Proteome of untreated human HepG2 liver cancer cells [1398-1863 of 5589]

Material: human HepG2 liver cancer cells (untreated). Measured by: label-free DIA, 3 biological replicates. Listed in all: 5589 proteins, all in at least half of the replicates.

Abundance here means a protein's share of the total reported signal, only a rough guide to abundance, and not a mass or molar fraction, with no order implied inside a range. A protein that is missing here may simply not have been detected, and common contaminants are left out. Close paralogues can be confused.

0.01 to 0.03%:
ABCD1
ACACA
ACAD9
ACOT1
ACOT8
ACSM2A/ACSM2B
ACTA1
ACY1
ADAM10
ADH6
ADI1
ADPGK
ADSL
AK1
AKR7A2
ALDH16A1
ALDH1L1
ALDH9A1
AP1S1
AP2S1
AP3D1
ARL8B
ARPC2
ASPSCR1
ASS1
ATG9A
ATP5PD
ATP6V0D1
AUP1
BCL2L2
BRI3BP
BZW1
C1GALT1
CARHSP1
CBR1
CBX1
CD7
CDC73
CDH2
CDIPT
CDK5RAP1
CHID1
CHMP4B
CHORDC1
CHTOP
CIAPIN1
CKAP5
CLDN6
CLIP1
CMBL
CNN2
CNOT7
COASY
COPE
COPS3
CORO7
CPE
CPNE1
CRAT
CSNK2A2
CYB5A
DBN1
DDX23
DDX47
DHX33
DLG1
DNAJC7
DNTTIP2
DSG2
EBNA1BP2
ECHDC1
EDC4
EIF2A
EIF3L
EIF4A2
EIF4G2
EIF5
ELP2
EMC1
ENDOD1
ENO2
ENTPD5
EPB41L2
ERH
ERMP1
ESF1
EXOSC10
EXOSC2
EXOSC7
FAH
FASTKD5
FEN1
FKBP5
FKBP8
FN3K
FNDC3B
G3BP2
GADD45GIP1
GALNT2
GBF1
GCLC
GLRX5
GNA13
GOLGB1
GOLPH3
GORASP2
GOSR1
GPS1
H1-10
HCCS
HDGFL2
HEATR1
HIBCH
HINT1
HK2
HMGA2
HMOX2
HSD17B7
IKBIP
IL6ST
INSR
IPO4
ISOC1
KBTBD11
KIAA2013
KIF4A
KPNA4
LACTB
LAMB2
LANCL1
LARS2
LGALS1
LRP1
MACROH2A2
MALSU1
MAN2A1
MAOA
MARCHF5
MBOAT7
MCM6
METAP1
METAP2
MFN2
MINPP1
MORF4L1
MPHOSPH10
MRPL11
MRPL15
MRPL17
MRPL19
MRPL24
MRPL44
MRPL53
MRPS10
MRPS11
MRPS14
MRPS15
MRPS16
MRPS35
MSH2
MSI2
MTHFD2
MVD
MYL6
MYL9
NAA15
NAGPA
NAP1L4
NCBP1
NCEH1
NDUFA4
NDUFAF7
NDUFS1
NDUFS5
NDUFV3
NIFK
NIT2
NLN
NOL11
NOL9
NSUN2
NUBP1
NUP214
NUP43
NUP50
NUP98
NUTF2
OPA1
OSBP
OSTC
PACSIN3
PAK1IP1
PAK2
PCMT1
PDCD11
PDXP
PHF5A
PHYHIPL
PICALM
PIGT
PLRG1
POLR1A
POLR2A
PPA2
PPP1R10
PPP1R21
PPP1R7
PPP2R2A
PRKCA
PRPS2/PRPS1
PSMB2
PSMB6
PSMD11
PSMD14
PTMA
PUS1
PYGB
PYM1
QKI
QTRT1
RAB32
RAP2B
RAVER1
RBM12B
RBM4
RDX
RFC5
RHOA
RHOG
RHOT2
RRP9
RUFY1
SAE1
SAFB2
SART3
SDC2
SDF2L1
SERPINA3
SERPINB6
SF1
SF3B6
SH3BGRL3
SH3GL1
SIGMAR1
SLC25A4
SLC35B2
SMARCC1
SMC3
SNRPF
SNW1
SNX1
SPRYD4
SRP19
SRPK1
SRPRA
SRSF5
SRSF6
STARD10
STRN
SUPT6H
TCEA1
TCEA3
TCERG1
TFG
TIMM13
TIMM22
TJP2
TM9SF1
TMED9
TMEM160
TOMM70
TRAM1
TRMT112
TXNDC9
TXNRD1
U2AF1
UBE2N
UBR4
UNC45A
UPF1
UQCRQ
USP14
UTP3
UTRN
UVRAG
VCL
VPS11
VPS18
WARS1
WDR18
WDR3
YARS1
YARS2
YIF1A
YME1L1
ZFR
ZNF207
ZNF512
ZNF638

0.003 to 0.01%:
AARS2
ABHD12
ACTR1A
ADH4
ADSS2
AKAP1
AKAP8L
ALCAM
ALG2
ANP32E
APLP2
ARPC1A
ATP6V0A1
ATP6V1D
ATPAF2
AUH
AVIL/VIL1
BYSL
CASP6
CCDC86
CELF1
CEP85
CHMP1A
CLASP1
CLGN
CLPX
CNOT1
COPZ1
CRIP2
CRNKL1
CSK
CTNNA1
CTR9
CYB5R1
CYP20A1
CYRIB
CZIB
DHX38
DNM2
DNMT1
DRG2
EDC3
EEA1
ELAC2
EMC6
ERAL1
EXOSC1
EXOSC8
FARSB
FCF1
FIP1L1
FNDC3A
GGCX
GIGYF2
GMPS
GNPDA1
GRSF1
HARS1
HKDC1
HMGB3
HNF4A
HOGA1
ITGA2
KANK1
KNOP1
LAMTOR2
LAS1L
LIPA
LNPEP
LONP2
LSM6
LSR
M6PR
MAPRE2
MCCC1
MOB1B/MOB1A
MPDU1
MRPL3
MRPL48
MRPL55
MRPS18A
MT-ND4
MTHFD1L
MTX2
NACC1
NDRG3
NDUFB7
NGDN
NOC4L
NOL7
NUBPL
NUP35
NUP85
OBSL1
OGT
PAFAH1B1
PCNP
PFAS
PGM1
PIGR
PIGS
PIGU
PIN4
PIPOX
PNPO
POLDIP2
POLG
POLR2E
POLRMT
PSAP
PSMD4
PSMD8
RAB8A
RAD23B
RALB
RCN1
RECQL5
RELN
RETREG2
RETSAT
RFC3
RNF128
RNPEP
RPF2
RSU1
SCAMP2
SCYL1
SEC11A
SEPTIN10
SEPTIN11
SF3A3
SHMT1
SLC22A3
SMARCA4
SMS
SRP54
SRP68
SRSF11
STAT3
STX4
STX7
SUN2
SYPL1
TEX264
THOC1
TMEM41B
TMX3
TNPO1
TOR1A
TP53I3
TRPV2
TST
TXLNA
UBAP2L
UBFD1
UCHL5
UGP2
UQCC1
USP30
USP5
UTP14A
VTA1
WDR76
WRNIP1
XPNPEP3
ZCCHC3
ZNF326